**Irf2bpl, Probable E3 ubiquitin-protein ligase IRF2BPL, Rattus norvegicus [Q5EIC4]**

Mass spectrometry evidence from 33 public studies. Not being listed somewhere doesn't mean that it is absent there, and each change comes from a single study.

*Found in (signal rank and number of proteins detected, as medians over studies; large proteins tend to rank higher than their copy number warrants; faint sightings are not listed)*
- C6 cells; no. 910 of 1300 (1 study)
- PC12 cells; no. 1500 of 3700 (2 studies, 1400 to 1700)
- submandibular gland; no. 1800 of 4700 (1 study)
- cortical neurons; no. 1900 of 4700 (1 study)
- primitive heart tube; no. 2500 of 7100 (1 study)
- oligodendrocyte precursor cells; no. 1800 of 3400 (1 study)
- bone marrow mesenchymal stromal cells; no. 2700 of 7300 (1 study)
- neurointermediate lobe of pituitary; no. 2700 of 7400 (2 studies, 2200 to 3200)
- spleen; no. 1700 of 2600 (1 study)
- prostate; no. 2100 of 3900 (1 study)
- cardiomyocytes; no. 2200 of 4200 (2 studies, 1600 to 2800)
- Sertoli cells; no. 2300 of 4400 (1 study)
- kidney; no. 3100 of 7600 (2 studies, 3000 to 3200)
- cultured neuronal cells; no. 2900 of 6300 (1 study)
- NR8383 cells; no. 2800 of 6000 (1 study)
- atrial cardiomyocytes; no. 2500 of 4400 (1 study)
- INS-1E cells; no. 3800 of 10000 (1 study)
- cerebellum molecular layer; no. 3000 of 5100 (1 study)
- glomerulus; no. 3300 of 6200 (1 study)
- right atrium; no. 3400 of 5700 (1 study)
- left atrium; no. 3500 of 5600 (1 study)
- spinal cord; no. 3600 of 6000 (2 studies, 3400 to 3800)
- trigeminal ganglion; no. 3300 of 4800 (1 study)
- heart; no. 3800 of 6400 (3 studies, 2900 to 4000)
- hippocampus; no. 4600 of 8500 (2 studies, 4400 to 4700)
- left ventricle; no. 3700 of 5400 (1 study)
- heart primordium; no. 4300 of 7200 (1 study)
- kidney tubules; no. 4000 of 5900 (1 study)

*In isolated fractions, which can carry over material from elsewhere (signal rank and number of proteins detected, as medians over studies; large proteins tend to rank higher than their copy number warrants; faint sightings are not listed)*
- INS-1E cells, membranes; no. 2600 of 9300 (1 study)

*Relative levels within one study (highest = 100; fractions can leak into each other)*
- fractions of INS-1E cells: membranes 100, whole 56, nucleus 49, cytoplasm 35

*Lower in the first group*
- angiotumoroid (tumor cells plus microvascular fragments) vs microvascular fragment spheroid — angiotumoroids of primary rat breast tumor cells co-cultured with adipose-derived microvascular fragments in low-attachment culture vs spheroids of rat adipose-derived microvascular fragments grown in low-attachment culture — 1.8× (n=4)

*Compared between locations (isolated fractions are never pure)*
- cardiac fibroblasts vs cardiomyocytes — Rattus norvegicus — quantified only in cardiomyocytes (n=3)
- cytoplasm vs total lysate — Rattus norvegicus INS-1E cells — 2× lower (n=3)

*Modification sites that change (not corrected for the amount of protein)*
- S203 phosphorylation (Q5EIC4): hyperosmotic stress vs untreated — differentiated rat L6 myotubes — 3.1× lower (n=3)
- S646 phosphorylation (Q5EIC4): hyperosmotic stress vs untreated — differentiated rat L6 myotubes — 1.9× lower (n=3)